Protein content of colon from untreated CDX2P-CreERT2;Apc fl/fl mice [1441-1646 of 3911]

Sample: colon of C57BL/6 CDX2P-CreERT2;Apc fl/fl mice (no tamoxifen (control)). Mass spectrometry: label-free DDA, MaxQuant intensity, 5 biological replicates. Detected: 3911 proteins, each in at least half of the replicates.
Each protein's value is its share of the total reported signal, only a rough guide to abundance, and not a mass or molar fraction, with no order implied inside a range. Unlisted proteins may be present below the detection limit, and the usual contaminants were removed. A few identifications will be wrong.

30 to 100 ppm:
* Acaca [Q5SWU9]
* Acot2 [Q9QYR9]
* Ada [P03958]
* Adipoq [Q60994]
* Afg2a [Q3UMC0]
* Akr1c18/Akr1c21/Akr1c6 [Q8K023]
* Aldh4a1 [Q8CHT0]
* Aldh5a1 [Q8BWF0]
* Aldh7a1 [Q9DBF1]
* Ap3d1 [O54774]
* Aprt [P08030]
* Arfgef1 [G3X9K3]
* Arl6ip5 [Q8R5J9]
* Asph [Q8BSY0]
* Atad1 [Q9D5T0]
* Atad3a [Q925I1]
* Atp6v1e1 [P50518]
* Atp6v1h [Q8BVE3]
* B3galt5 [Q9JI67]
* B3gnt3 [Q5JCS9]
* Bclaf1 [Q8K019]
* Casp8 [O89110]
* Ccdc47 [Q9D024]
* Chp1 [P61022]
* Clca4a [Q6Q473]
* Cops2 [P61202]
* Cops3 [O88543]
* Cox5b [P19536]
* Cp [Q61147]
* Cpne1 [Q8C166]
* Crocc [Q8CJ40]
* Csnk1a1 [Q8BK63]
* Ctsh [P49935]
* Cyp2c37/Cyp2c29/Cyp2c39/… [P56654]
* Dag1 [Q62165]
* Ddx39a [Q8VDW0]
* Dek [Q7TNV0]
* Dmd [P11531]
* Dnajc3 [Q91YW3]
* Dnajc8 [Q6NZB0]
* Dtd2 [Q8BHA3]
* Edf1 [Q9JMG1]
* Eif4g2 [Q62448]
* Eloc [P83940]
* Emc1 [Q8C7X2]
* Emd [O08579]
* Eml1 [Q05BC3]
* Endod1 [Q8C522]
* Eps8l2 [Q99K30]
* Faf2 [Q3TDN2]
* Fbln5 [Q9WVH9]
* Fkbp5 [Q64378]
* Gaa [P70699]
* Galnt4 [O08832]
* Glb1 [P23780]
* Gnas [Q6R0H7]
* Gpx3 [P46412]
* Grhpr [Q91Z53]
* H3-3a/H3-5 [P84244]
* H6pd [Q8CFX1]
* Hexa [P29416]
* Hexb [P20060]
* Higd1a [Q9JLR9]
* Hint2 [Q9D0S9]
* Hmgn2 [P09602]
* Hmox2 [O70252]
* Hnrnpdl [Q9Z130]
* Hnrnph2 [P70333]
* Huwe1 [Q7TMY8]
* Igkv6-17 [P01633]
* Ist1 [Q9CX00]
* Itgb6 [Q9Z0T9]
* Kctd12 [Q6WVG3]
* Kdelr2 [Q9CQM2]
* Kgd4 [Q9CQX8]
* Klc4 [Q9DBS5]
* Kpna3 [O35344]
* Kras/Nras [P32883]
* Lin7c [O88952]
* Lrpap1 [P55302]
* Lsm8 [Q6ZWM4]
* Man2b1 [O09159]
* Mapre2 [Q8R001]
* Mat2b [Q99LB6]
* Mbnl2 [Q8C181]
* Mcm2 [P97310]
* Mcm3 [P25206]
* Mcm5 [P49718]
* Mcm7 [Q61881]
* Metap1 [Q8BP48]
* Mgst2 [A2RST1]
* Mta2 [Q9R190]
* Mtap [Q9CQ65]
* Mthfd1l [Q3V3R1]
* Mtnd5 [P03921]
* Myo5b [P21271]
* Nap1l4 [Q78ZA7]
* Naxd [Q9CZ42]
* Ncln [Q8VCM8]
* Ndrg3 [Q9QYF9]
* Ndufa11 [Q9D8B4]
* Ndufa7 [Q9Z1P6]
* Ndufb11 [O09111]
* Ndufc2 [Q9CQ54]
* Ndufs7 [Q9DC70]
* Ndufs8 [Q8K3J1]
* Nipsnap1 [O55125]
* Nipsnap3b [Q9CQE1]
* Nit1 [Q8VDK1]
* Nit2 [Q9JHW2]
* Nomo1 [Q6GQT9]
* Nsun2 [Q1HFZ0]
* Nt5c3a [Q9D020]
* Nudt21 [Q9CQF3]
* Ostc [Q78XF5]
* Otc [P11725]
* Oxsr1 [Q6P9R2]
* Pate4 [Q09098]
* Pdcd10 [Q8VE70]
* Pgrmc1 [O55022]
* Phpt1 [Q9DAK9]
* Pitpnb [P53811]
* Pitrm1 [Q8K411]
* Pkp3 [Q9QY23]
* Plbd1 [Q8VCI0]
* Plgrkt [Q9D3P8]
* Plpbp [Q9Z2Y8]
* Pls3 [Q99K51]
* Pmpca [Q9DC61]
* Ppp1r12b [Q8BG95]
* Ppp5c [Q60676]
* Ppp6c [Q9CQR6]
* Prkdc [P97313]
* Prmt1 [Q9JIF0]
* Psmb7 [P70195]
* Ptgr2 [Q8VDQ1]
* Ptpn11 [P35235]
* Pxn [Q8VI36]
* Rab3d [P35276]
* Ralb [Q9JIW9]
* Ranbp2 [Q9ERU9]
* Rdx [P26043]
* Reg3g [O09049]
* Rfk [Q8CFV9]
* Ric8a [Q3TIR3]
* Rnasel [Q05921]
* Rock2 [P70336]
* Rpia [P47968]
* Rpl22l1 [Q9D7S7]
* Rps27l [Q6ZWY3]
* Rrm1 [P07742]
* Rtn1 [Q8K0T0]
* Safb [D3YXK2]
* Sar1a [P36536]
* Scpep1 [Q920A5]
* Serpina1e [Q00898]
* Sf3a2 [Q62203]
* Sfxn1 [Q99JR1]
* Sfxn3 [Q91V61]
* Sgpl1 [Q8R0X7]
* Sh3bgrl2 [Q8BG73]
* Slc25a35 [Q5SWT3]
* Slc26a2 [Q62273]
* Slc3a2 [P10852]
* Slc4a7 [Q8BTY2]
* Sltm [Q8CH25]
* Smarcc2 [Q6PDG5]
* Smc1a [Q9CU62]
* Smc3 [Q9CW03]
* Snrnp40 [Q6PE01]
* Snrpa1 [P57784]
* Snrpf [P62307]
* Snrpg [P62309]
* Snx12 [O70493]
* Spcs1 [Q9D958]
* Srp54 [P14576]
* Srrt [Q99MR6]
* Srsf4 [Q8VE97]
* Srsf5 [O35326]
* Ssr3 [Q9DCF9]
* Supt16h [Q920B9]
* Surf4 [Q64310]
* Tbrg4 [Q91YM4]
* Tgfbi [P82198]
* Timm50 [Q9D880]
* Tmem14c [Q9CQN6]
* Tmem43 [Q9DBS1]
* Tnpo1 [Q8BFY9]
* Top2b [Q64511]
* Trim25 [Q61510]
* Tsfm [Q9CZR8]
* Tspo [P50637]
* Twf2 [Q9Z0P5]
* Txndc12 [Q9CQU0]
* Ube2m [P61082]
* Ubqln1 [Q8R317]
* Uchl3/Uchl4 [Q9JKB1]
* Ufc1 [Q9CR09]
* Ufm1 [P61961]
* Ugt2a3/Ugt2a1/Ugt2a2 [Q8BWQ1]
* Vapb [Q9QY76]
* Vps4b [P46467]
* Vwa8 [Q8CC88]
* Ybx3 [Q9JKB3]
* Yme1l1 [O88967]
* Zmpste24 [Q80W54]